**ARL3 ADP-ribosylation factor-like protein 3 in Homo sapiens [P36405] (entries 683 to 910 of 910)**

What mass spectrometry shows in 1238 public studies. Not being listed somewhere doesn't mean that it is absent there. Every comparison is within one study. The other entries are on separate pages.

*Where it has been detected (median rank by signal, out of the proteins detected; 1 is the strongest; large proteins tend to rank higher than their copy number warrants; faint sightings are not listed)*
- liver spheroids: rank 3400 of 5900 (1 study)
- OCI-AML3 cells: rank 3200 of 5200 (2 studies, 2900 to 3500)
- HCCLM3 cells: rank 3400 of 5800 (1 study)
- SCaBER cells: rank 3300 of 5400 (1 study)
- KMS-34 cells: rank 3000 of 4700 (1 study)
- MEL202 R625G-DEG cells: rank 4000 of 7900 (1 study)
- SET-2 cells: rank 3500 of 5900 (1 study)
- HepAD38 cells: rank 3000 of 4400 (1 study)
- giant cell tumor of bone cells: rank 3800 of 7000 (1 study)
- BT-20 cells: rank 3600 of 6000 (2 studies, 1400 to 5700)
- ME-1 cells: rank 3500 of 5800 (1 study)
- OE33 cells: rank 3400 of 5500 (1 study)
- NALM-6 cells: rank 4200 of 8100 (1 study)
- peripheral blood leukemia cells: rank 3500 of 5700 (2 studies, 3100 to 3800)
- Mono-Mac-6 cells: rank 3600 of 6000 (1 study)
- HLE-B3 cells: rank 3100 of 4600 (1 study)
- jejunal enterocytes: rank 3700 of 6200 (1 study)
- proximal tubular epithelial cells: rank 3700 of 6400 (1 study)
- ovarian clear cell carcinoma cells: rank 3700 of 6100 (1 study)
- Huh7 cells (Homo sapiens with MERS coronavirus): rank 3900 of 6900 (1 study)
- PLB-985 cells: rank 3600 of 5900 (1 study)
- vertebra bone marrow: rank 3500 of 5400 (1 study)
- transplanted colon organoids: rank 3900 of 6700 (1 study)
- urothelial cells: rank 4100 of 7500 (1 study)
- pelvis: rank 3500 of 5400 (1 study)
- THP-1 cells (Homo sapiens with Semliki Forest virus): rank 3300 of 4900 (1 study)
- urothelial cells (Homo sapiens with BK polyomavirus): rank 4100 of 7500 (1 study)
- ML-2 cells: rank 3600 of 5800 (1 study)
- fibroblasts (Homo sapiens with Human betaherpesvirus 5): rank 4000 of 6900 (1 study)
- KYSE-270 cells: rank 4400 of 8300 (1 study)
- AML blasts: rank 3700 of 5800 (2 studies, 3500 to 4000)
- induced hepatocytes: rank 3800 of 5900 (1 study)
- OCI-AML5 cells: rank 3800 of 5900 (1 study)
- EOL-1 cells: rank 3900 of 5900 (1 study)
- pelvis bone marrow: rank 3800 of 5500 (1 study)
- NCI-H1568 cells: rank 4300 of 7200 (1 study)
- D283 Med cells: rank 5200 of 9600 (1 study)
- mammary xenograft tumor (Homo sapiens with Mus musculus): rank 4900 of 8100 (1 study)
- colon goblet cells: rank 4600 of 6800 (1 study)
- Hep3B2.1-7 cells: rank 4600 of 6600 (1 study)
- OCI-Ly1 cells: rank 5300 of 7900 (1 study)
- NCI-H929 cells: rank 5900 of 8500 (1 study)

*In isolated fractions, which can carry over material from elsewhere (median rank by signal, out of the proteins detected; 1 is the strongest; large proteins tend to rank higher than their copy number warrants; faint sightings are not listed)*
- fetal cortex cerebroids, soluble ECM fraction: rank 270 of 2800 (1 study)
- IMR-90 cells, soluble fraction: rank 500 of 7100 (1 study)
- urine, extracellular vesicles: rank 270 of 1600 (2 studies, 220 to 320)
- HD-MB03 cells, nucleus: rank 330 of 2200 (1 study)
- iPSC-derived astrocytes, extracellular vesicles: rank 450 of 3600 (1 study)
- fetal cortex cerebroids, cellular CHAPS-soluble fraction: rank 400 of 2700 (1 study)
- MDA-MB-231 cells, cytosol: rank 500 of 4200 (1 study)
- engineered vascular tissue, ECM-enriched extract (guanidine): rank 780 of 7800 (1 study)
- iPSC-derived astrocytes, extracellular vesicles (Homo sapiens with JC polyomavirus): rank 570 of 3600 (1 study)
- engineered vascular tissue, soluble extract: rank 880 of 8100 (1 study)
- HEK293F cells, cytoplasm: rank 750 of 5700 (1 study)
- fibroblasts, cytosol: rank 780 of 6100 (1 study)
- LAPC-4 cells, extracellular vesicles: rank 750 of 5600 (1 study)
- MCF7 cells, extracellular vesicles: rank 520 of 2600 (1 study)
- fibroblasts, cytosol (Homo sapiens with Murine respirovirus): rank 820 of 5900 (1 study)
- brain white matter, myelin: rank 730 of 4600 (1 study)
- HEK293 cells, cytosol: rank 660 of 3500 (1 study)
- spinal cord, synaptoneurosomes: rank 830 of 5500 (1 study)
- HIPEC cells, extracellular vesicles: rank 540 of 2200 (1 study)
- HIPEC cells, extracellular vesicles (Homo sapiens with Human betaherpesvirus 5): rank 550 of 2300 (1 study)
- seminal plasma, extracellular vesicles: rank 550 of 2200 (1 study)
- virions (Human betaherpesvirus 5 with Homo sapiens): rank 640 of 2800 (1 study)
- MIA PaCa-2 cells, soluble fraction: rank 540 of 2000 (1 study)
- MDA-MB-231 cells, extracellular vesicles: rank 560 of 2100 (1 study)
- angular gyrus, Sarkosyl-soluble fraction: rank 780 of 4000 (1 study)
- amniotic fluid, extracellular vesicles: rank 810 of 4100 (2 studies, 550 to 1100)
- HEK293T cells, extracellular vesicles: rank 830 of 4200 (1 study)
- WI-26 fibroblasts, culture medium: rank 580 of 2000 (1 study)
- frontal cortex, sarkosyl-insoluble fraction: rank 640 of 2100 (1 study)
- LNCaP cells, extracellular vesicles: rank 860 of 3800 (1 study)
- neuroblastoma xenograft, plasma membrane: rank 920 of 4400 (1 study)
- retina, lysis buffer extract: rank 920 of 4400 (1 study)
- iPSC-derived astrocytes, culture medium: rank 800 of 3100 (1 study)
- retina, RIPA buffer extract: rank 980 of 4600 (1 study)
- white matter, extracellular vesicles: rank 910 of 3500 (1 study)
- MDA-MB-231 cells, nucleus: rank 1100 of 4600 (1 study)
- vascular smooth muscle cells, extracellular vesicles: rank 980 of 3900 (1 study)
- BEAS-2B cells, cytoplasm: rank 1000 of 3800 (1 study)
- hippocampus, lysis buffer extract: rank 1100 of 4300 (1 study)
- NBL-S cells, plasma membrane: rank 1200 of 4800 (1 study)
- colorectal cancer organoids, culture medium: rank 1100 of 3700 (1 study)
- Jurkat cells, extracellular vesicles: rank 1200 of 4600 (1 study)
- iPSC-derived cardiac fibroblast matrix, decellularized extracellular matrix: rank 1400 of 5700 (1 study)
- NGP cells, plasma membrane: rank 1400 of 5500 (1 study)
- NB-EBC1 cells, plasma membrane: rank 1500 of 5000 (1 study)
- foreskin fibroblasts, cytoplasm: rank 1700 of 5900 (1 study)

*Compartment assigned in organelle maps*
- cytosol: U2OS cells, Flp-In 293 cells, HEK293 cells, SGBS adipocytes, SGBS preadipocytes, THP-1 cells, iNeurons, iPSC-CMs, CFBE41o- cells, A549 cells
- cytoplasm: MRC-5 cells, fibroblasts

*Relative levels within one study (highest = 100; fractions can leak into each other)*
- haematopoietic and lymphoid cancer cell lines 100, autonomic ganglia cancer cell lines 94, soft tissue cancer cell lines 84, kidney cancer cell lines 79, down to biliary tract cancer cell lines 25
- MCF7 cells 100, BT-549 cells 60, LCC2 cells 56, HCC1569 cells 45, down to HCC1937 cells 24
- T47D cells 100, MCF7 cells 72, CAL-51 cells 59, MDA-MB-157 cells 49, down to BT-20 cells 26
- cortical neurons 100, neural progenitor cells 86, induced pluripotent stem cells 34
- induced pluripotent stem cells 100, HT-29 cells 84, RKO cells 55
- Caki-1 cells 100, Caki-2 cells 82, ACHN cells 62, A-498 cells 30, down to ECRF24 cells 20
- U-937 cells 100, RS4;11 cells 92, HEL92.1.7 cells 91, SD-1 cells 84, down to SIG-M5 cells 15
- SK-MEL-1 cells 100, A375 cells 98, RPMI-7951 cells 82, G-361 cells 47, down to SK-MEL-3 cells 27
- KARPAS-45 cells 100, CCRF-SB cells 72, TANOUE cells 70, MN-60 cells 67, down to DND-41 cells 34
- COR-L24 cells 100, TT cells 49, KYSE-270 cells 6, SU.86.86 cells 2
- HFE cells 100, MKN cells 48
- SK-N-AS cells 100, HEK293T cells 56, CAL-33 cells 48, Jurkat cells 44
- RPE1 cells 100, HEK293T cells 35, U2OS cells 33, HCT116 cells 27
- HLE cells 100, HLF cells 90, SNU-387 cells 72, PLC/PRF/5 cells 58, down to Hep3B cells 10
- MCF7 cells 100, NCI-H2030 cells 60, A431 cells 55, NCI-H1975 cells 51, down to K562 cells 24
- PANC-1 cells 100, MIA PaCa-2 cells 64, HPAC cells 55, SW1990 cells 12, down to AsPC-1 cells 5
- HLE cells 100, HLF cells 90, SNU-387 cells 71, PLC/PRF/5 cells 57, down to Hep3B cells 10
- GIN28 cells membranes 100, astrocytes membranes 99, GIN31 cells membranes 49, GIN8 cells membranes 33
- PANC-1 cells 100, PANC-1 and stellate cell co-culture 88, pancreatic stellate cells 31
- OVSAHO cells 100, NIH:OVCAR-3 cells 86, A2780 cells 79, SK-OV-3 cells 77, down to JHOC-5 cells 38
- fractions of neural stem cells: cytosol 100, whole 82, nucleus 22
- MDA-MB-231 cells 100, BT-549 cells 87, MCF10A cells 28

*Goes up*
- PeS-9 (4 µM, 48 h) vs DMSO vehicle [human 22Rv1 prostate cancer cells]: 1.6-fold (n=3)
- triple-negative breast tumor vs matched adjacent non-tumor tissue [surgically resected breast tissue from patients with triple-negative breast cancer]: 1.5-fold (n=9)
- BT-549 triple-negative breast cancer cells vs non-tumorigenic MCF-10A cells [human BT-549 breast cancer cells vs human MCF-10A breast epithelial cells]: 2.8-fold (n=9)
- cortical organoids (IDMA medium) vs undifferentiated iPSCs [10-week cortical organoids differentiated from human induced pluripotent stem cells vs human induced pluripotent stem cells (UCLiOO017-A-1 line)]: 2-fold (n=3)
- embryoid bodies vs iPSCs [embryoid bodies differentiated from human hi12 iPSCs vs human hi12 induced pluripotent stem cells]: 1.5-fold (n=3)
- embryoid body differentiation vs undifferentiated stem cells [embryoid bodies differentiated from human H9 embryonic stem cells vs human H9 embryonic stem cells]: 1.4-fold (n=3)
- 5 µM FRB56 vs untreated [patient-derived GNS166 glioma stem cells cultured as adherent neural stem cell cultures]: 1.7-fold (n=4)
- gefitinib-resistant HCC827/GR vs parental HCC827 [human HCC827 lung adenocarcinoma cells]: 2.2-fold (n=3)
- chronic heat stress 39 °C for 4 days vs 37 °C, Hsp90α knockout [human HEK293T cells]: 1.5-fold (n=3)
- HNF4A DNA-binding domain deletion vs wild type, at day 9 [hepatic progenitor cells (day 9 of differentiation) derived from human embryonic stem cells]: 1.5-fold (n=4)
- HNF4A DNA-binding domain deletion vs wild type, at day 16 [immature hepatocytes (day 16 of differentiation) derived from human embryonic stem cells]: 1.8-fold (n=4)
- sodium butyrate (0.5 mM, 5 days) vs undifferentiated [human HL-60 clone 15 cells]: 1.5-fold (n=4)
- sodium butyrate plus IL-5 (5 days) vs undifferentiated [human HL-60 clone 15 cells]: 1.5-fold (n=4)
- day 7 vs day 0 of differentiation [human imBMEP-A immortalized bone marrow erythroid progenitor cells]: 2.7-fold (n=8)
- Ngn2-induced neurons (18 days) vs hiPSCs [human hiPSC-derived Ngn2-induced neurons vs human hiPSCs]: 3.2-fold (n=2)
- day 2 vs day 0 of neuronal differentiation [H9 human embryonic stem cells differentiating into induced neurons by NGN2 induction]: 1.4-fold (n=2)
- day 4 vs day 0 of neuronal differentiation [H9 human embryonic stem cells differentiating into induced neurons by NGN2 induction]: 1.7-fold (n=2)
- day 6 vs day 0 of neuronal differentiation [H9 human embryonic stem cells differentiating into induced neurons by NGN2 induction]: 1.8-fold (n=2)
- day 8 vs day 0 of neuronal differentiation [H9 human embryonic stem cells differentiating into induced neurons by NGN2 induction]: 2-fold (n=2); this study has 2 more such comparisons
- 9 days of differentiation vs undifferentiated iPSCs [human iPSC-derived NGN2-induced glial-free excitatory neurons (igNeurons) differentiated from iPSCs]: 1.6-fold (n=3)
- day 40 neurons vs undifferentiated iPSCs [human iPSC-derived NGN2-induced glial-free excitatory neurons (igNeurons) differentiated from iPSCs]: 1.6-fold (n=3)
- day 7 of neuronal induction vs undifferentiated iPSCs [human iPSC-derived cells carrying doxycycline-inducible NGN2, cultured feeder-free]: 2.8-fold (n=3)
- day 14 of neuronal induction vs undifferentiated iPSCs [human iPSC-derived cells carrying doxycycline-inducible NGN2, cultured feeder-free]: 2.5-fold (n=3)
- pro-fibrotic conditions (no bFGF, higher seeding density) vs control (bFGF) [decellularized extracellular matrix deposited by iPSC-derived cardiac fibroblasts]: 1.9-fold (n=3)
- day 17 of differentiation vs day 0 [human induced pluripotent stem cells differentiated into keratinocytes in culture]: 1.5-fold (n=5)
- day 7 of neuronal differentiation vs undifferentiated iPSCs [human KOLF2.1J iPSCs differentiated into neurons in culture]: 2.3-fold (n=5)
- day 10 of neuronal differentiation vs undifferentiated iPSCs [human KOLF2.1J iPSCs differentiated into neurons in culture]: 2.6-fold (n=5)
- day 14 of neuronal differentiation vs undifferentiated iPSCs [human KOLF2.1J iPSCs differentiated into neurons in culture]: 3-fold (n=5)
- day 21 of neuronal differentiation vs undifferentiated iPSCs [human KOLF2.1J iPSCs differentiated into neurons in culture]: 2.9-fold (n=5)
- day 28 of neuronal differentiation vs undifferentiated iPSCs [human KOLF2.1J iPSCs differentiated into neurons in culture]: 2.9-fold (n=5)
- chronic BRAF-inhibitor resistant vs parental, both DMSO-treated [human K029A melanoma cells]: 1.5-fold (n=3)
- LIN28A overexpression vs empty vector [human K562 cells stably transduced with a lentiviral vector]: 1.4-fold (n=3)
- day 15 of differentiation vs day 0, wild type [human LUHMES cells differentiated towards neurons in culture]: 2.2-fold (n=3)
- fibrotic honeycomb airways vs non-fibrotic control airways [airway cells laser-microdissected from human lung tissue sections]: 1.5-fold (n=6)
- TGF-β1 (10 days) vs untreated [human MCF10A cells]: 1.4-fold (n=2)
- MDA-MB-231 triple-negative breast cancer cells vs non-tumorigenic MCF-10A cells [human MDA-MB-231 breast cancer cells vs human MCF-10A breast epithelial cells]: 3.3-fold (n=9)
- formalin-fixed paraffin-embedded vs fresh frozen preservation [WHO grade I meningioma tumour tissue from patients]: 1.8-fold (n=8)
- neural progenitor cells vs pluripotent stem cells [neural progenitor cells differentiated from human induced pluripotent stem cells vs human induced pluripotent stem cells]: 2.5-fold (n=6)
- 3D neurosphere culture vs 2D monolayer culture [iPSC-derived neural stem cells from human donors]: 1.4-fold (n=5)
- day 21 neural stem cells vs day 0 iPSCs [3D neural stem cell spheroids derived from human SBAD2 iPSCs by neural induction vs human SBAD2 induced pluripotent stem cells]: 2.9-fold (n=5)
- pancreatoblastoma vs normal [formalin-fixed paraffin-embedded pancreas tissue from people]: 2.1-fold (n=9)
- day 8 vs day 0 of neuronal induction, 2D culture [human ReNcell neural stem cells differentiated into neurons]: 1.9-fold (n=2)
- day 18 vs day 0 of neuronal induction, 2D culture [human ReNcell neural stem cells differentiated into neurons]: 1.7-fold (n=2)
- day 8 vs day 0 of neuronal induction, 3D culture [human ReNcell neural stem cells differentiated into neurons]: 1.3-fold (n=2)
- day 18 vs day 0 of neuronal induction, 3D culture [human ReNcell neural stem cells differentiated into neurons]: 1.4-fold (n=2)
- 4 days vs 0 min of differentiation [human pluripotent stem cells differentiating into cerebral organoids]: 1.4-fold (n=4)
- 8 days vs 0 min of differentiation [human pluripotent stem cells differentiating into cerebral organoids]: 1.5-fold (n=4)
- chronic vs acute stimulation at day 8 [in vitro stimulated primary human T cells]: 2.5-fold (n=3)

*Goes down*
- thalidomide-degrader-resistant vs parental [human A1847 ovarian cancer cells]: 2.2-fold (n=4)
- IFNγ vs untreated [human HAP1 wild-type cells]: 1.6-fold (n=3)
- HCMV infection (72 h) vs mock, in wild-type cells [human HFF-1 foreskin fibroblasts]: 2.4-fold (n=4)
- HCMV infection (72 h) vs mock, in ZAP knockout cells [human HFF-1 foreskin fibroblasts]: 1.7-fold (n=4)
- MG132 (from 2 h after infection) vs no MG132, in vaccinia virus infection at 12 h [human HFFF-TERT fibroblasts]: 1.5-fold (n=3)
- aneurysm tissue without thrombus vs control aorta [infrarenal abdominal aorta tissue from human adults]: 2-fold (n=5)
- JC polyomavirus infection (day 28) vs mock infection [small extracellular vesicles from the supernatant of human iPSC-derived astrocytes]: 1.7-fold (n=4)
- TNFα and IL-1β stimulation (14 days) vs unstimulated [small extracellular vesicles from the supernatant of human iPSC-derived astrocytes]: 1.9-fold (n=5)
- day 7 of differentiation vs day 0 iPSCs [human Ff-I01 iPSCs differentiated into hepatocyte-like cells in 2D culture]: 2.3-fold (n=3)
- day 9 of differentiation vs day 0 iPSCs [human Ff-I01 iPSCs differentiated into hepatocyte-like cells in 2D culture]: 1.9-fold (n=3)
- day 11 of differentiation vs day 0 iPSCs [human Ff-I01 iPSCs differentiated into hepatocyte-like cells in 2D culture]: 2.1-fold (n=3)
- day 13 of differentiation vs day 0 iPSCs [human Ff-I01 iPSCs differentiated into hepatocyte-like cells in 2D culture]: 2.4-fold (n=3); this study has 2 more such comparisons
- basal-out suspension culture vs Matrigel culture, both in differentiation medium for 6 days [human jejunal enteroids derived from adult stem cells]: 2.6-fold (n=4)
- apical-out suspension culture vs Matrigel culture, both in differentiation medium for 6 days [human jejunal enteroids derived from adult stem cells]: 3.4-fold (n=4)
- NASH vs healthy liver [liver biopsies from adults]: 1.8-fold (n=4)
- MALAT1 knockdown vs negative control [human LM3 hepatocellular carcinoma cells]: 2-fold (n=3)
- co-culture with neural progenitor cells vs spheroids alone [human MCF-7 breast cancer cells FACS-sorted from 3D spheroids]: 1.5-fold (n=4)
- ruxolitinib vs untreated, both in hypoxia (1% O2) [mitochondria isolated from human MCF-7 cells]: 1.7-fold
- JPH203 vs untreated [human MIA PaCa-2 pancreatic cancer cells]: 1.3-fold (n=3)
- day 59 duct-like organoids vs day 13 pancreatic progenitors [pancreatic cells differentiated in vitro from human embryonic stem cell line HUES8]: 1.6-fold (n=3)
- PC3 prostate cancer cells vs benign RWPE-1 cells, both in MEM [human PC3 prostate cancer cells vs human RWPE-1 benign prostate epithelial cells]: 2-fold (n=3)
- 2 days after wounding vs 1 day after wounding [full-thickness skin biopsies from leg wounds of healthy older adults]: 2.2-fold (n=14)
- 7 days after wounding vs 1 day after wounding [full-thickness skin biopsies from leg wounds of healthy older adults]: 1.6-fold (n=14)

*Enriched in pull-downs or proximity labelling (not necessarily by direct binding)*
- K57A-Rlig1 pull-down vs bead control, menadione-treated cells [pull-downs with recombinant K57A-Rlig1 from lysates of human HEK293 Rlig1-knockout cells vs pull-downs with beads alone from lysates of human HEK293 Rlig1-knockout cells]: quantified only in K57A-Rlig1 (n=3)
- NUDT5-3xFlag pull-down vs untagged control pull-down [anti-FLAG pull-downs from human HEK293T cells]: 2.9-fold (n=3, technical repeats)
- NUDT5 Y74F-3xFlag pull-down vs untagged control pull-down [anti-FLAG pull-downs from human HEK293T cells]: 2.8-fold (n=3, technical repeats)
- EV RNA-tagged pull-down vs control, 1 h co-incubation [RNA-binding protein pull-downs from human Jurkat T cells co-incubated with EVs from RBE cells]: 2.4-fold (n=3)
- surface-biotinylated capture vs control capture, hypoxia [streptavidin pull-downs from human U87MG glioma cells]: 4.1-fold (n=3)
- endocytosed biotinylated capture vs control capture, normoxia [streptavidin pull-downs from human U87MG glioma cells]: 2.4-fold (n=3)
- FRS2-APEX2 pull-down vs FRS2-mNeonGreen no-APEX control, in serum-free medium [streptavidin pull-downs of biotin-phenol-labeled proteins from human UW228 medulloblastoma cells expressing FRS2 fusions]: quantified only in APEX2 serum-free (n=3)

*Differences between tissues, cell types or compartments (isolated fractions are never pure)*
- nucleus vs cytosol, resting cells [Homo sapiens CD4+ T cells]: 5.8-fold lower (n=3)
- membrane/organelle fraction vs cytosol, resting cells [Homo sapiens CD4+ T cells]: 3.3-fold lower (n=3)
- isolated cerebral vessels vs bulk cortical tissue [cortical brain tissue of healthy adult humans]: 3.3-fold lower (n=4)
- nucleus vs cytoplasm in mock-infected cells [Homo sapiens cultured cells]: 8.2-fold lower (n=4)
- cultured fibroblasts vs cultured keratinocytes [Homo sapiens]: 5.8-fold higher (n=5)
- FOXJ1-positive vs FOXJ1-negative epithelium [laser-microdissected epithelial cells from human fallopian tube lesions and high-grade serous carcinoma]: 1.7-fold higher (n=25)
- fibroblasts vs iPSCs [Homo sapiens]: 1.4-fold higher (n=3)
- HCT116 vs HCT15 cells, both with BSA vehicle [Homo sapiens]: 2.2-fold higher (n=6)
- nuclear fraction vs cytoplasmic fraction [Homo sapiens HEK293F cells]: 4.8-fold lower (n=4)
- HepG2 cells vs PH5CH hepatocytes [Homo sapiens]: 3.1-fold lower (n=3)
- HLE cells vs PH5CH hepatocytes [Homo sapiens]: 2.5-fold higher (n=3)
- hiPS cells vs HEK293 cells, both carrying inducible KRAB-dCas9 [Homo sapiens]: 1.6-fold higher (n=3)
- neurites vs somata, wild-type ZNF804A [Homo sapiens iPSC-derived cortical neurons]: 1.7-fold higher (n=5)
- KURAMOCHI vs OVSAHO cells [Homo sapiens]: 1.9-fold lower (n=6)
- KURAMOCHI vs NIHOVCAR3 cells [Homo sapiens]: 1.7-fold lower (n=6)
- nucleus vs whole cell input [human neural stem cells]: 3-fold lower (n=4)
- nucleus vs cytosol [human neural stem cells]: 3.8-fold lower (n=4)
- islets vs exocrine tissue, non-pregnant [Homo sapiens]: 2.5-fold higher (n=6)
- stroma vs tumor epithelium [Homo sapiens]: 1.8-fold higher (n=15)
- PC3 vs 22RV1 cells, both vehicle controls in full medium [Homo sapiens]: 2.1-fold lower (n=2)
- RKO cells vs iPSCs [Homo sapiens]: 1.8-fold lower (n=3)
- small extracellular vesicles vs cell lysate [human SW480 colorectal cancer cells]: 2.2-fold higher (n=3)
- large extracellular vesicles vs cell lysate [human SW480 colorectal cancer cells]: 2.2-fold higher (n=3)
- small membrane-bound remnants vs cell lysate [human SW480 colorectal cancer cells]: 1.6-fold higher (n=3)
- small extracellular vesicles vs cell lysate [human SW620 colorectal cancer cells]: 1.8-fold higher (n=3)
- large extracellular vesicles vs cell lysate [human SW620 colorectal cancer cells]: 2-fold higher (n=3)
- extruded nanovesicles vs whole cell lysate [Homo sapiens trophectoderm stem cells]: 4.1-fold lower (n=5)
- extracellular vesicles vs whole cell lysate [Homo sapiens trophectoderm stem cells]: 1.9-fold higher (n=6)

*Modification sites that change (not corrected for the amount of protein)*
- S5 phosphorylation (P36405): 30 min anti-IgM stimulation vs unstimulated, both with DMSO solvent [human BL-2 Burkitt lymphoma cells]: 2.7-fold higher (n=2)
- S5 phosphorylation (P36405): 10% serum (10 min) vs untreated [human cardiac myocytes (HCM) in culture]: 1.8-fold lower (n=4)
- S5 phosphorylation (P36405): cisplatin for 24 h vs untreated, V5 control cells [human OVCAR5 ovarian cancer cells]: 5.4-fold lower (n=4)
- S5 phosphorylation (P36405): cisplatin for 24 h vs untreated, V5-CT45 cells [human OVCAR5 ovarian cancer cells]: 5.7-fold lower (n=4)
- S5 phosphorylation (P36405): USP7 inhibitor (2 h) vs untreated [human retinal pigment epithelial cells]: 2-fold higher (n=3)
- S5 phosphorylation (P36405): okadaic acid vs untreated [human retinal pigment epithelial cells]: 2.6-fold higher (n=3)
- S5 phosphorylation (P36405): DYRK1B-SFB overexpression (doxycycline, 36 h) vs DYRK1B control line [human RPE1 epithelial cells]: 2.4-fold lower (n=2)
- S5 phosphorylation (P36405): SCF (8 min) vs untreated [human skin-derived mast cells cultured from skin]: 2.1-fold higher (n=3)
- S5 phosphorylation (P36405): SCF (8 min) vs untreated [human skin-derived mast cells cultured from foreskin tissue]: 2.1-fold higher (n=3)
- T46 phosphorylation (P36405): 10% serum (10 min) vs untreated [human ML-1 cells]: 35-fold lower (n=4)